# Homo sapiens RBP5 – Retinol-binding protein 5

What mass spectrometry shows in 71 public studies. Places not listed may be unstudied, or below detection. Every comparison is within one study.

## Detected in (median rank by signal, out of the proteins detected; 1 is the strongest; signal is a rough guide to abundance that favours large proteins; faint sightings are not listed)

- kidney tubules [no. 490 of 5000 (1 study)]
- kidney cortex [no. 620 of 4600 (2 studies, 560 to 680)]
- bile [no. 540 of 2000 (2 studies, 400 to 680)]
- glomerulus [no. 600 of 2500 (2 studies, 590 to 610)]
- primary hepatocytes [no. 870 of 4900 (3 studies, 660 to 960)]
- kidney [no. 760 of 3000 (9 studies, middle half 620 to 1200)]
- tubulointerstitium [no. 610 of 1300 (1 study)]
- urine [no. 820 of 2100 (6 studies, 370 to 920)]
- hepatocytes [no. 1100 of 3500 (7 studies, 870 to 2000)]
- liver [no. 1400 of 4900 (15 studies, middle half 1100 to 1700)]
- kidney tubulointerstitium [no. 2300 of 6800 (1 study)]
- hepatocyte spheroids [no. 1700 of 3400 (2 studies, 1600 to 1800)]
- tonsil [no. 2300 of 5000 (1 study)]
- jejunal mucosa [no. 3000 of 6400 (1 study)]
- metastatic pancreatic ductal adenocarcinoma tumor [no. 3300 of 7000 (1 study)]
- liver spheroids [no. 3200 of 5900 (1 study)]
- HepG2 cells [no. 4500 of 8200 (3 studies, 4000 to 4800)]
- K562 cells [no. 4400 of 7100 (7 studies, 2400 to 5100)]
- melanoma [no. 4600 of 7300 (1 study)]
- H460 cells [no. 4400 of 6500 (1 study)]
- pancreatic islets [no. 4600 of 6900 (1 study)]
- colorectal tumor [no. 6900 of 10000 (1 study)]

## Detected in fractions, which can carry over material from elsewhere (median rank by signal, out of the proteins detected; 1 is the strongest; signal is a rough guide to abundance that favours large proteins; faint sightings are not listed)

- urine, extracellular vesicles [no. 500 of 2200 (2 studies, 350 to 640)]
- liver, RIPA-soluble fraction [no. 650 of 2200 (1 study)]

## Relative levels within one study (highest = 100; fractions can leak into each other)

- hepatocytes 100
- HepG2 cells 100, HuH-6 cells 71, Huh7 cells 58, Hep3B cells 45
- HepG2 cells 100, Huh-6 cells 71, Huh7 cells 59, Hep3B cells 45

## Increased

- human K562 cells stably transduced with a lentiviral vector | LIN28A overexpression vs empty vector | 1.8-fold (n=3)

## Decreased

- human H460 lung cancer cells | TM9SF2 knockdown vs non-targeting shRNA control | 1.8-fold (n=3)
- adjacent non-tumour kidney tissue from patients with chromophobe renal cell carcinoma | chromophobe renal cell carcinoma tumour vs adjacent healthy kidney tissue | quantified only in healthy kidney (n=10)
- liver tissue from patients with hepatocellular carcinoma | hepatocellular carcinoma tumor vs adjacent non-tumor tissue | 3.1-fold (n=124)
- liver tissue of hepatocellular carcinoma patients | hepatocellular carcinoma tumor vs matched adjacent non-tumor tissue | 2.6-fold (n=8)
- immune cell-depleted cell pellets (tumor, hepatocyte and stromal cells) from liver tissue of patients with hepatocellular carcinoma | hepatocellular carcinoma tumor vs adjacent non-tumorous liver | 3.5-fold (n=29)
- RIPA-soluble protein fraction of human liver tissue | severe alcohol-related hepatitis vs healthy liver | 1.9-fold (n=11)
- liver tissue of adults | autoimmune hepatitis vs metabolic dysfunction-associated steatotic liver disease | 1.5-fold (n=15)

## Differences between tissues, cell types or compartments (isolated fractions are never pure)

- Homo sapiens | hepatic stellate cells vs hepatocytes | quantified only in Hepatocytes (n=3)
- Homo sapiens | HepG2 cells vs PH5CH hepatocytes | quantified only in HepG2 (n=3)
- Homo sapiens | liver sinusoidal endothelial cells vs hepatocytes | quantified only in Hepatocytes (n=3)